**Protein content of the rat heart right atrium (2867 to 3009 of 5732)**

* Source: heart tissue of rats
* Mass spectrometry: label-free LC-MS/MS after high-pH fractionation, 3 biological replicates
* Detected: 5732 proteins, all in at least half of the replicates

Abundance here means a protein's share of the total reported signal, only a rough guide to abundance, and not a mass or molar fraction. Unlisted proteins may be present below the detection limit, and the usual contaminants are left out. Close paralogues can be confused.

| Rank | Gene | Protein id | Name | Abundance (ppm) | Found in |
| --- | --- | --- | --- | --- | --- |
| 2867 | Pnkd | ENSRNOP00000049462 | paroxysmal nonkinesigenic dyskinesia | 17 | 3/3 |
| 2868 | Asb2 | ENSRNOP00000012045 | ankyrin repeat and SOCS box-containing 2 | 17 | 3/3 |
| 2869 | Adi1 | Q562C9 | Acireductone dioxygenase | 17 | 3/3 |
| 2870 | Abcf3 | ENSRNOP00000002327 | ATP-binding cassette, subfamily F (GCN20), member 3 | 17 | 3/3 |
| 2871 | Slc25a10 | O89035 | Mitochondrial dicarboxylate carrier | 17 | 3/3 |
| 2872 | Edf1 | ENSRNOP00000022196 | endothelial differentiation-related factor 1 | 17 | 3/3 |
| 2873 | Stau1 | ENSRNOP00000010633 | staufen double-stranded RNA binding protein 1 | 17 | 3/3 |
| 2874 | Srm | ENSRNOP00000067465 | spermidine synthase-like | 17 | 3/3 |
| 2875 | RGD1563296 | ENSRNOP00000011718 | component of oligomeric golgi complex 5 | 17 | 3/3 |
| 2876 | Spns1 | Q2YDU8 | Protein spinster homolog 1 | 17 | 3/3 |
| 2877 | Enpp1 | ENSRNOP00000019519 | ectonucleotide pyrophosphatase/phosphodiesterase 1 | 17 | 3/3 |
| 2878 | Gypc | Q6XFR6 | Glycophorin-C | 17 | 3/3 |
| 2879 | Syap1 | ENSRNOP00000006584 | synapse associated protein 1 | 17 | 3/3 |
| 2880 | Lpin1 | ENSRNOP00000005863 | lipin 1 | 17 | 3/3 |
| 2881 | Samhd1 | ENSRNOP00000008961 | SAM domain and HD domain, 1 | 17 | 3/3 |
| 2882 | Pde12 | ENSRNOP00000043554 | phosphodiesterase 12 | 17 | 3/3 |
| 2883 | Dnajc5 | P60905 | DnaJ homolog subfamily C member 5 | 17 | 3/3 |
| 2884 | Lsm2 | ENSRNOP00000065463 | LSM2 homolog, U6 small nuclear RNA associated (S. cerevisiae) | 17 | 3/3 |
| 2885 | Rcn3 | I6L9G5 | Reticulocalbin-3 | 17 | 3/3 |
| 2886 | Nptn | ENSRNOP00000012091 | neuroplastin | 17 | 3/3 |
| 2887 | Mrps15 | Q5XI37 | Small ribosomal subunit protein uS15m | 17 | 3/3 |
| 2888 | Hacd3 | ENSRNOP00000045049 | hypothetical protein LOC100365676 | 17 | 3/3 |
| 2889 | Tns2 | ENSRNOP00000014310 | tensin like C1 domain containing phosphatase (tensin 2) | 17 | 3/3 |
| 2890 | Gaa | ENSRNOP00000064500 | glucosidase, alpha, acid | 17 | 3/3 |
| 2891 | Dctn6 | ENSRNOP00000017756 | dynactin 6 | 17 | 3/3 |
| 2892 | Elac2 | ENSRNOP00000004722 | elaC ribonuclease Z 2 | 17 | 3/3 |
| 2893 | Nefm | ENSRNOP00000065853 | neurofilament, medium polypeptide | 17 | 3/3 |
| 2894 | Coa7 | ENSRNOP00000014401 | cytochrome c oxidase assembly factor 7 | 17 | 3/3 |
| 2895 | Dmpk | ENSRNOP00000020428 | dystrophia myotonica-protein kinase | 17 | 3/3 |
| 2896 | Rcn2 | ENSRNOP00000021817 | reticulocalbin 2, EF-hand calcium binding domain | 17 | 3/3 |
| 2897 | Hamp | ENSRNOP00000028545 | hepcidin antimicrobial peptide | 17 | 2/3 |
| 2898 | F10 | ENSRNOP00000026677 | coagulation factor X | 17 | 3/3 |
| 2899 | Arl1 | ENSRNOP00000007623 | ADP-ribosylation factor-like 1 | 17 | 3/3 |
| 2900 | Rab35 | ENSRNOP00000029070 | RAB35, member RAS oncogene family | 17 | 3/3 |
| 2901 | Hps6 | Q7M733 | BLOC-2 complex member HPS6 | 17 | 2/3 |
| 2902 | Osgepl1 | Q4V7F3 | tRNA N6-adenosine threonylcarbamoyltransferase, mitochondrial | 17 | 3/3 |
| 2903 | Osbpl1a | ENSRNOP00000065976 | oxysterol binding protein-like 1A | 17 | 3/3 |
| 2904 | Dynll2 | Q78P75 | Dynein light chain 2, cytoplasmic | 17 | 3/3 |
| 2905 | Ifit1bl | ENSRNOP00000067979 | interferon-induced protein with tetratricopeptide repeats 1-like B | 17 | 3/3 |
| 2906 | Smap1 | ENSRNOP00000067166 | small ArfGAP 1 | 17 | 3/3 |
| 2907 | Ehd3 | Q8R491 | EH domain-containing protein 3 | 17 | 3/3 |
| 2908 | Kif13a | ENSRNOP00000060386 | kinesin family member 13A | 17 | 3/3 |
| 2909 | RGD1309534 | ENSRNOP00000014496 | similar to RIKEN cDNA 4931406C07 | 17 | 3/3 |
| 2910 | Fam50a | ENSRNOP00000065334 | protein FAM50A-like | 17 | 3/3 |
| 2911 | Sdhd | Q6PCT8 | Succinate dehydrogenase [ubiquinone] cytochrome b small subunit, mitochondrial | 17 | 3/3 |
| 2912 | Vps28 | ENSRNOP00000019707 | vacuolar protein sorting 28 homolog (S. cerevisiae) | 17 | 3/3 |
| 2913 | B3galtl | ENSRNOP00000001199 | beta 1,3-galactosyltransferase-like | 17 | 3/3 |
| 2914 | Trappc10 | ENSRNOP00000030074 | trafficking protein particle complex 10 | 17 | 3/3 |
| 2915 | Rbm8a | Q27W01 | RNA-binding protein 8A | 17 | 3/3 |
| 2916 | Snrnp40 | ENSRNOP00000016325 | small nuclear ribonucleoprotein 40 (U5) | 17 | 3/3 |
| 2917 | Col4a3bp | ENSRNOP00000021549 | collagen, type IV, alpha 3 (Goodpasture antigen) binding protein | 17 | 3/3 |
| 2918 | Tsnax | Q9JHB5 | Translin-associated protein X | 17 | 3/3 |
| 2919 | Ndufaf3 | O08776 | NADH dehydrogenase [ubiquinone] 1 alpha subcomplex assembly factor 3 | 17 | 3/3 |
| 2920 | Stx8 | ENSRNOP00000005204 | syntaxin 8 | 17 | 3/3 |
| 2921 | Pfdn4 | ENSRNOP00000064706 | prefoldin subunit 4 | 17 | 3/3 |
| 2922 | Adss | ENSRNOP00000005961 | adenylosuccinate synthase | 17 | 3/3 |
| 2923 | Ppp1cc | P63088 | Serine/threonine-protein phosphatase PP1-gamma catalytic subunit | 17 | 3/3 |
| 2924 | Arhgap17 | Q99N37 | Rho GTPase-activating protein 17 | 17 | 3/3 |
| 2925 | Colec12 | Q4V885 | Collectin-12 | 17 | 3/3 |
| 2926 | Ap3m1 | ENSRNOP00000016387 | adaptor-related protein complex 3, mu 1 subunit | 17 | 3/3 |
| 2927 | Lamtor2 | ENSRNOP00000026974 | late endosomal/lysosomal adaptor, MAPK and MTOR activator 2 | 17 | 3/3 |
| 2928 | Gatc | D3ZY68 | Glutamyl-tRNA(Gln) amidotransferase subunit C, mitochondrial | 17 | 3/3 |
| 2929 | Mydgf | ENSRNOP00000064027 | similar to lymphocyte antigen 6 complex, locus E ligand | 17 | 3/3 |
| 2930 | Sec63 | ENSRNOP00000035059 | SEC63 homolog (S. cerevisiae) | 17 | 3/3 |
| 2931 | Carm1 | Q4AE70 | Histone-arginine methyltransferase CARM1 | 17 | 3/3 |
| 2932 | Pycard | ENSRNOP00000026699 | PYD and CARD domain containing | 17 | 3/3 |
| 2933 | Thtpa | ENSRNOP00000038507 | thiamine triphosphatase | 17 | 3/3 |
| 2934 | Synj1 | Q62910 | Synaptojanin-1 | 17 | 3/3 |
| 2935 | Man2a1 | P28494 | Alpha-mannosidase 2 | 17 | 3/3 |
| 2936 | Glrx | Q9ESH6 | Glutaredoxin-1 | 17 | 3/3 |
| 2937 | Bdh2 | ENSRNOP00000019507 | 3-hydroxybutyrate dehydrogenase, type 2 | 16 | 3/3 |
| 2938 | Hs1bp3 | ENSRNOP00000007991 | HCLS1 binding protein 3 | 16 | 3/3 |
| 2939 | Sult1a1 | P17988 | Sulfotransferase 1A1 | 16 | 3/3 |
| 2940 | Nfkb2 | ENSRNOP00000026235 | nuclear factor of kappa light polypeptide gene enhancer in B-cells 2, p49/p100 | 16 | 3/3 |
| 2941 | Abcd3 | P16970 | ATP-binding cassette sub-family D member 3 | 16 | 3/3 |
| 2942 | Dcaf7 | ENSRNOP00000061467 | DDB1 and CUL4 associated factor 7 | 16 | 3/3 |
| 2943 | Wdr44 | ENSRNOP00000047275 | WD repeat domain 44 | 16 | 3/3 |
| 2944 | Gpt | P25409 | Alanine aminotransferase 1 | 16 | 3/3 |
| 2945 | Bag1 | ENSRNOP00000011455 | BCL2-associated athanogene | 16 | 3/3 |
| 2946 | Trip12 | ENSRNOP00000022822 | thyroid hormone receptor interactor 12 | 16 | 3/3 |
| 2947 | Pycr2 | ENSRNOP00000004379 | pyrroline-5-carboxylate reductase family, member 2 | 16 | 3/3 |
| 2948 | Nudcd2 | ENSRNOP00000004339 | NudC domain containing 2 | 16 | 3/3 |
| 2949 | Pycs | ENSRNOP00000064584 | aldehyde dehydrogenase 18 family, member A1 | 16 | 3/3 |
| 2950 | Chmp2a | ENSRNOP00000038229 | charged multivesicular body protein 2A | 16 | 3/3 |
| 2951 | Golim4 | ENSRNOP00000060365 | golgi integral membrane protein 4 | 16 | 3/3 |
| 2952 | C1r | ENSRNOP00000052903 | complement component 1, r subcomponent | 16 | 3/3 |
| 2953 | ENSRNOG00000047711 | ENSRNOP00000066394 | Low-density lipoprotein receptor-related protein 2 | 16 | 3/3 |
| 2954 | Tp53rk | ENSRNOP00000050360 | TP53 regulating kinase | 16 | 3/3 |
| 2955 | Cdk5rap3 | ENSRNOP00000065240 | CDK5 regulatory subunit associated protein 3 | 16 | 3/3 |
| 2956 | Nup85 | Q4QQS8 | Nuclear pore complex protein Nup85 | 16 | 3/3 |
| 2957 | Snx7 | ENSRNOP00000022947 | sorting nexin 7 | 16 | 3/3 |
| 2958 | Tpd52 | ENSRNOP00000015327 | tumor protein D52 | 16 | 3/3 |
| 2959 | Mrpl57 | ENSRNOP00000063888 | mitochondrial ribosomal protein 63 | 16 | 3/3 |
| 2960 | Kif13b | ENSRNOP00000032499 | kinesin family member 13B | 16 | 3/3 |
| 2961 | Ufsp2 | Q5XIB4 | Ufm1-specific protease 2 | 16 | 3/3 |
| 2962 | Rabep2 | ENSRNOP00000025043 | rabaptin, RAB GTPase binding effector protein 2 | 16 | 3/3 |
| 2963 | Sod3 | Q08420 | Extracellular superoxide dismutase [Cu-Zn] | 16 | 3/3 |
| 2964 | Tp53bp1 | ENSRNOP00000019025 | tumor protein p53 binding protein 1 | 16 | 3/3 |
| 2965 | Ccpg1 | ENSRNOP00000029963 | cell cycle progression 1 | 16 | 3/3 |
| 2966 | Pef1 | Q641Z8 | Peflin | 16 | 3/3 |
| 2967 | C1H10orf76 | ENSRNOP00000051587 | similar to 9130011E15Rik protein | 16 | 3/3 |
| 2968 | Atpaf1 | ENSRNOP00000013533 | ATP synthase mitochondrial F1 complex assembly factor 1 | 16 | 3/3 |
| 2969 | Tatdn1 | ENSRNOP00000065137 | TatD DNase domain containing 1 | 16 | 3/3 |
| 2970 | Prkacb | P68182 | cAMP-dependent protein kinase catalytic subunit beta | 16 | 3/3 |
| 2971 | Aars2 | ENSRNOP00000037568 | alanyl-tRNA synthetase 2, mitochondrial | 16 | 3/3 |
| 2972 | Skiv2l2 | ENSRNOP00000057426 | superkiller viralicidic activity 2-like 2 (S. cerevisiae) | 16 | 3/3 |
| 2973 | Tbcc | ENSRNOP00000065504 | tubulin folding cofactor C | 16 | 3/3 |
| 2974 | Aspscr1 | ENSRNOP00000051827 | alveolar soft part sarcoma chromosome region, candidate 1 (human) | 16 | 3/3 |
| 2975 | Stam | ENSRNOP00000038700 | signal transducing adaptor molecule (SH3 domain and ITAM motif) 1 | 16 | 3/3 |
| 2976 | Vti1a | ENSRNOP00000058953 | vesicle transport through interaction with t-SNAREs 1A | 16 | 3/3 |
| 2977 | Akr1e2 | Q5U1Y4 | 1,5-anhydro-D-fructose reductase | 16 | 3/3 |
| 2978 | Map2k6 | ENSRNOP00000006217 | mitogen-activated protein kinase kinase 6 | 16 | 3/3 |
| 2979 | Rasip1 | ENSRNOP00000034336 | Ras interacting protein 1 | 16 | 3/3 |
| 2980 | Dctn5 | ENSRNOP00000024367 | dynactin 5 (p25) | 16 | 3/3 |
| 2981 | Dusp23 | ENSRNOP00000028912 | dual specificity phosphatase 23 | 16 | 3/3 |
| 2982 | Myo18b | ENSRNOP00000065213 | myosin XVIIIb | 16 | 3/3 |
| 2983 | Vps25 | ENSRNOP00000044397 | vacuolar protein sorting 25 homolog (S. cerevisiae) (Vps25), mRNA | 16 | 3/3 |
| 2984 | Pdk3 | ENSRNOP00000017370 | pyruvate dehydrogenase kinase, isozyme 3 | 16 | 3/3 |
| 2985 | C6 | ENSRNOP00000029891 | complement component 6 | 16 | 3/3 |
| 2986 | Exoc7 | ENSRNOP00000059717 | exocyst complex component 7 | 16 | 3/3 |
| 2987 | Guk1 | ENSRNOP00000003926 | guanylate kinase 1 | 16 | 3/3 |
| 2988 | Nasp | Q66HD3 | Nuclear autoantigenic sperm protein | 16 | 3/3 |
| 2989 | Efr3a | ENSRNOP00000048877 | EFR3 homolog A (S. cerevisiae) | 16 | 3/3 |
| 2990 | Wars2 | ENSRNOP00000026458 | tryptophanyl tRNA synthetase 2 (mitochondrial) | 16 | 3/3 |
| 2991 | Emc2 | ENSRNOP00000006890 | ER membrane protein complex subunit 2 | 16 | 3/3 |
| 2992 | Mrps10 | Q7TQ82 | Small ribosomal subunit protein uS10m | 16 | 3/3 |
| 2993 | Eepd1 | Q5XI74 | Endonuclease/exonuclease/phosphatase family domain-containing protein 1 | 16 | 3/3 |
| 2994 | Cdh11 | ENSRNOP00000018535 | cadherin 11 | 16 | 3/3 |
| 2995 | Ripor2 | Q7TP54 | Rho family-interacting cell polarization regulator 2 | 16 | 3/3 |
| 2996 | Trim30c | ENSRNOP00000023099 | tripartite motif-containing 5 | 16 | 3/3 |
| 2997 | Ddx21 | Q3B8Q1 | Nucleolar RNA helicase 2 | 16 | 3/3 |
| 2998 | Emilin1 | ENSRNOP00000010932 | elastin microfibril interfacer 1 | 16 | 3/3 |
| 2999 | Pepd | ENSRNOP00000028701 | peptidase D | 16 | 3/3 |
| 3000 | Lonp2 | Q3MIB4 | Lon protease homolog 2, peroxisomal | 16 | 3/3 |
| 3001 | Pofut2 | ENSRNOP00000001644 | protein O-fucosyltransferase 2 | 16 | 3/3 |
| 3002 | Ppm1k | A6K136 | Protein phosphatase Mn(2+)-dependent 1K | 16 | 3/3 |
| 3003 | Dock7 | ENSRNOP00000011405 | dedicator of cytokinesis 7 | 16 | 3/3 |
| 3004 | Hdac2 | ENSRNOP00000000742 | histone deacetylase 2 | 16 | 3/3 |
| 3005 | Exoc8 | O54924 | Exocyst complex component 8 | 15 | 3/3 |
| 3006 | Trappc11 | ENSRNOP00000018969 | trafficking protein particle complex 11 | 15 | 3/3 |
| 3007 | Cmpk2 | ENSRNOP00000043468 | cytidine monophosphate (UMP-CMP) kinase 2, mitochondrial | 15 | 3/3 |
| 3008 | RGD1302996 | ENSRNOP00000001077 | hypothetical protein MGC:15854 | 15 | 3/3 |
| 3009 | Mrps33 | ENSRNOP00000036146 | mitochondrial ribosomal protein S33 | 15 | 3/3 |